Title: Zymomonas mobilis ZM4 grown with 0.3 M ethanol compared with untreated minimal medium

Zymomonas mobilis ZM4 produces ethanol as its main fermentation product but is inhibited by high concentrations of it. Here cultures were grown anaerobically in glucose minimal medium with 0.3 M added ethanol, and compared with cultures in the same medium without ethanol.

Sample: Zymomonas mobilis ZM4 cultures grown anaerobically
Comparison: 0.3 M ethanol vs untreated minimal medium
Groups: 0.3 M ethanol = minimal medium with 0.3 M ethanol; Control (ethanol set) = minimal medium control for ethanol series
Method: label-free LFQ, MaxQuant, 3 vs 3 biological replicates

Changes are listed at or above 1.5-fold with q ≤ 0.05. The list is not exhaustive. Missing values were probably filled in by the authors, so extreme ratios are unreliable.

Of 1432 proteins tested, 89 were higher and 70 lower in “0.3 M ethanol” than in “Control (ethanol set)”.

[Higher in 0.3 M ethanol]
Mannitol dehydrogenase domain protein (ZMO1449): 7x, 3/3 agree; TonB-dependent receptor (ZMO1040): 6.8x, 3/3 agree; Sel1 domain protein repeat-containing protein (ZMO0026): 4.9x, 3/3 agree; Aldose 1-epimerase (ZMO0889): 3.5x, 3/3 agree; histidine kinase (ZMO1162): 3.2x, 3/3 agree; diguanylate cyclase (ZMO0919): 3x, 3/3 agree; Uncharacterized protein (ZMO0394): 3x, 3/3 agree; NAD-dependent epimerase/dehydratase (ZMO0101): 2.7x, 3/3 agree; ZMO0632: 2.6x, 3/3 agree.
Uncharacterized protein (ZMO1373): 2.4x, 3/3 agree; Murein endopeptidase K (ZMO0331): 2.3x, 3/3 agree; Resolvase domain protein (ZMO0888): 2.3x, 3/3 agree; TonB-dependent receptor (ZMO1522): 2.2x, 3/3 agree; DUF885 domain-containing protein (ZMO0912): 2.2x, 3/3 agree; Uncharacterized protein (ZMO0087): 2.2x, 3/3 agree; Short-chain dehydrogenase/reductase SDR (ZMO0318): 2.1x, 3/3 agree; Endothelin-converting enzyme 1 (ZMO0722): 2.1x, 3/3 agree; Flagellar motor switch protein FliG (ZMO0635): 2.1x, 3/3 agree.
ZMOp108: 2.1x, 3/3 agree; Cold-shock DNA-binding domain protein (ZMO0925): 2x, 3/3 agree; TonB-dependent receptor plug (ZMO0001): 2x, 3/3 agree; Aromatic-amino-acid transaminase (ZMO0937): 2x, 3/3 agree; Flagellar basal-body rod protein FlgG (ZMO0609): 2x, 3/3 agree; Methyl-accepting chemotaxis sensory transducer (ZMO0085): 2x, 3/3 agree; Peptidase M16 domain protein (ZMO1422): 1.9x, 3/3 agree; Binding-protein-dependent transport systems inner membrane component (ZMO0571): 1.9x, 3/3 agree; Bis(5'nucleosyl)-tetraphosphatase, ApaH (ZMO1743): 1.9x, 3/3 agree.
Peptidase S10 serine carboxypeptidase (ZMO0992): 1.9x, 3/3 agree; Two component transcriptional regulator, winged helix family (ZMO1387): 1.9x, 3/3 agree; Aminotransferase (ZMO1950): 1.9x, 3/3 agree; Cytoplasmic protein (ZMO1010): 1.9x, 3/3 agree; ZMOp327: 1.8x, 3/3 agree; Flagellar motor protein MotA (ZMO0603): 1.8x, 3/3 agree; Glycerate kinase (ZMO0059): 1.8x, 3/3 agree; Redoxin domain protein (ZMO1254): 1.8x, 3/3 agree; Flagellar basal-body rod protein FlgC (ZMO0613): 1.8x, 3/3 agree.
ZMOp107: 1.8x, 3/3 agree; Sigma54 specific transcriptional regulator, Fis family (ZMO0631): 1.8x, 3/3 agree; Short-chain dehydrogenase/reductase SDR (ZMO1576): 1.8x, 3/3 agree; Arginine/ornithine succinyltransferase subunit (ZMO0657): 1.8x, 3/3 agree; Succinylglutamic semialdehyde dehydrogenase (ZMO1272): 1.8x, 3/3 agree; Peptidase M28 (ZMO0145): 1.7x, 3/3 agree; Inner membrane protein YbhL (ZMO1352): 1.7x, 3/3 agree; Major facilitator superfamily MFS_1 (ZMO1196): 1.7x, 3/3 agree; Phospholipid/cholesterol/gamma-HCH transport system permease protein (ZMO1018): 1.7x, 3/3 agree.
ZMO0038: 1.7x, 3/3 agree; Mammalian cell entry related domain protein (ZMO1016): 1.7x, 3/3 agree; Cellulose synthase operon C domain protein (ZMO1085): 1.7x, 3/3 agree; Phosphate regulon transcriptional regulatory protein PhoB (ZMO1164): 1.7x, 3/3 agree; ATPase involved in DNA replication initiation (ZMO0711): 1.7x, 3/3 agree; ABC-type transport auxiliary lipoprotein component domain-containing protein (ZMO1015): 1.7x, 3/3 agree; Peptidase S10 serine carboxypeptidase (ZMO1291): 1.7x, 3/3 agree; Secretion protein HlyD family protein (ZMO0801): 1.7x, 3/3 agree; Flagellar basal body rod protein FlgB (ZMO0614): 1.7x, 3/3 agree.
Metalloprotease (ZMO1341): 1.6x, 3/3 agree; histidine kinase (ZMO0258): 1.6x, 3/3 agree; Phage shock protein C, PspC (ZMO1065): 1.6x, 3/3 agree; serine O-acetyltransferase (ZMO1730): 1.6x, 3/3 agree; Flagellum-specific ATP synthase (ZMO0637): 1.6x, 3/3 agree; Flagellar basal-body rod protein FlgF (ZMO0610): 1.6x, 3/3 agree; Flagellar M-ring protein FliF (ZMO0634): 1.6x, 3/3 agree; Phosphodiesterase I (ZMO1604): 1.6x, 3/3 agree; Catalase (ZMO0918): 1.6x, 3/3 agree.
2-hydroxyacid dehydrogenase homolog (ddh): 1.6x, 3/3 agree; Aldo/keto reductase (ZMO0062): 1.6x, 3/3 agree; Nucleotide-binding protein ZMO1325 (ZMO1325): 1.6x, 3/3 agree; TonB family protein (ZMO1717): 1.6x, 3/3 agree; Prolyl oligopeptidase (ZMO0794): 1.6x, 3/3 agree; Protoporphyrinogen IX oxidase (ZMO1997): 1.6x, 3/3 agree; Deoxyguanosinetriphosphate triphosphohydrolase (ZMO1485): 1.6x, 3/3 agree; Cytochrome-c peroxidase (ZMO1136): 1.6x, 3/3 agree; Cyclic di-GMP-binding protein (ZMO1084): 1.6x, 3/3 agree.
CobQ/CobB/MinD/ParA nucleotide binding domain-containing protein (ZMO1081): 1.6x, 3/3 agree; Transcriptional regulator, MarR family (ZMO0940): 1.6x, 3/3 agree; Tetratricopeptide repeat protein (ZMO1109): 1.6x, 3/3 agree; HpcH/HpaI aldolase (ZMO0487): 1.6x, 3/3 agree; TonB-dependent receptor (ZMO1568): 1.6x, 3/3 agree; DUF4062 domain-containing protein (ZMO1966): 1.5x, 3/3 agree; Ribonucleoside-diphosphate reductase subunit beta (ZMO0443): 1.5x, 3/3 agree; Flagellar protein FlgJ N-terminal domain-containing protein (ZMO0606): 1.5x, 3/3 agree; Flagellar L-ring protein (flgH): 1.5x, 3/3 agree.
Alcohol dehydrogenase 2 (adhB): 1.5x, 3/3 agree; Uncharacterized protein ZMO1243 (ZMO1243): 1.5x, 3/3 agree; Thioredoxin domain protein (ZMO1705): 1.5x, 3/3 agree; ABC transporter related protein (ZMO1017): 1.5x, 3/3 agree; Phosphate-binding protein PstS (ZMO1047): 1.5x, 3/3 agree; Cyclopropane-fatty-acyl-phospholipid synthase (ZMO1033): 1.5x, 3/3 agree; Regulatory protein VirG (ZMO1177): 1.5x, 3/3 agree; Acetyltransferase (ZMO1806): 1.5x, 3/3 agree.

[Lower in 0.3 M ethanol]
ZMO1814: 9.7x, 3/3 agree; Thiamine pyrophosphate protein TPP binding domain protein (ZMO0687): 3.7x, 3/3 agree; Transporter (ZMO0361): 3.2x, 3/3 agree; ZMO2031: 2.8x, 3/3 agree; Thiamine pyrimidine synthase (ZMO1462): 2.8x, 3/3 agree; TonB-dependent receptor plug (ZMO1475): 2.7x, 3/3 agree; Aminotransferase class I and II (ZMO0562): 2.4x, 3/3 agree; TonB-dependent receptor plug (ZMO0561): 2.3x, 3/3 agree; Extracellular solute-binding protein family 3 (ZMO1261): 2.2x, 3/3 agree; Mandelate racemase/muconate lactonizing protein (ZMO1264): 2.1x, 3/3 agree; Peptidyl-tRNA hydrolase (pth): 2.1x, 3/3 agree.
Secreted protein (ZMO1976): 2x, 3/3 agree; Aminoglycoside phosphotransferase (ZMO1461): 2x, 3/3 agree; Metal-binding protein (ZMO1265): 1.9x, 3/3 agree; Phage major head protein (ZMO0387): 1.9x, 3/3 agree; ZMO0003: 1.9x, 3/3 agree; Phosphomethylpyrimidine synthase (thiC): 1.9x, 3/3 agree; Levansucrase (sacB): 1.9x, 3/3 agree; ZMO1531: 1.8x, 3/3 agree; Phosphoribosylformylglycinamidine synthase subunit PurQ (purQ): 1.8x, 3/3 agree; Flagellar secretion chaperone FliS (ZMO0652): 1.8x, 3/3 agree; Peptidyl-prolyl cis-trans isomerase (ZMO1712): 1.8x, 3/3 agree.
Aminotransferase class I and II (ZMO0560): 1.8x, 3/3 agree; Sugar isomerase (SIS) (ZMO1294): 1.8x, 3/3 agree; ZMO0784: 1.8x, 3/3 agree; KpsF/GutQ family protein (ZMO1530): 1.8x, 3/3 agree; Biotin carboxyl carrier protein of acetyl-CoA carboxylase (ZMO0736): 1.8x, 3/3 agree; tRNA-2-methylthio-N(6)-dimethylallyladenosine synthase (miaB): 1.8x, 3/3 agree; ZMO0004: 1.8x, 3/3 agree; ZMO0027: 1.8x, 3/3 agree; Transcriptional regulator, CarD family (ZMO0221): 1.7x, 3/3 agree; Ketol-acid reductoisomerase (NADP(+)) (ilvC): 1.7x, 3/3 agree; Uncharacterized protein (ZMO1932): 1.7x, 3/3 agree.
ZMOp104: 1.7x, 3/3 agree; Mitochondrial processing peptidase-like protein (ZMO1890): 1.7x, 3/3 agree; ZMO1000: 1.7x, 3/3 agree; Anaerobic ribonucleoside-triphosphate reductase activating protein (ZMO1027): 1.7x, 3/3 agree; Phosphoribosylformylglycinamidine synthase subunit PurL (purL): 1.7x, 3/3 agree; Squalene--hopene cyclase (shc): 1.7x, 3/3 agree; Histone family protein DNA-binding protein (ZMO0244): 1.7x, 3/3 agree; Bifunctional protein FolD (folD): 1.7x, 3/3 agree; Ribosomal protein uS12 methylthiotransferase RimO (rimO): 1.6x, 3/3 agree; ornithine decarboxylase (ZMO1020): 1.6x, 3/3 agree; ABC transporter related protein (ZMO1355): 1.6x, 3/3 agree.
ATP synthase F(0) sector subunit c (ZMO0668): 1.6x, 3/3 agree; Phosphoribosyl-ATP pyrophosphatase (hisE): 1.6x, 3/3 agree; Aldolase (ZMO1875): 1.6x, 3/3 agree; ZMO1557: 1.6x, 3/3 agree; Dihydroxy-acid dehydratase (ilvD): 1.6x, 3/3 agree; Uncharacterized protein (ZMO1026): 1.6x, 3/3 agree; Aliphatic sulfonates import ATP-binding protein SsuB (ssuB): 1.6x, 3/3 agree; CTP synthase (pyrG): 1.6x, 3/3 agree; Thymidine kinase (tdk): 1.6x, 3/3 agree; Sulfate adenylyltransferase subunit 2 (cysD): 1.6x, 3/3 agree; Aminotransferase (ZMO0342): 1.6x, 3/3 agree.
ZMO0884: 1.6x, 3/3 agree; ZMO1912: 1.6x, 3/3 agree; aminodeoxychorismate synthase (ZMO0113): 1.5x, 3/3 agree; 1-deoxy-D-xylulose-5-phosphate synthase 2 (dxs2): 1.5x, 3/3 agree; ZMO1444: 1.5x, 3/3 agree; Siroheme synthase (cysG): 1.5x, 3/3 agree; ZMO1507: 1.5x, 3/3 agree; Aldehyde Dehydrogenase (ZMO1754): 1.5x, 3/3 agree; DUF4167 domain-containing protein (ZMO1511): 1.5x, 3/3 agree; ZMO1295: 1.5x, 3/3 agree; Peptidase M22 glycoprotease (ZMO1414): 1.5x, 3/3 agree.
Elongation factor Ts (tsf): 1.5x, 3/3 agree; tRNA N6-adenosine threonylcarbamoyltransferase (tsaD): 1.5x, 3/3 agree; TIGR02300 family protein (ZMO1794): 1.5x, 3/3 agree; DUF1330 domain-containing protein (ZMO0222): 1.5x, 3/3 agree.

Motility and signalling proteins go up: the flagellar proteins FliG and FlgG, the flagellum-specific ATPase, a chemotaxis transducer, a diguanylate cyclase and a histidine kinase. A mannitol dehydrogenase-domain protein and several TonB-dependent receptors rise as well. Thiamine biosynthesis enzymes (ThiC and thiamine pyrimidine synthase) decrease.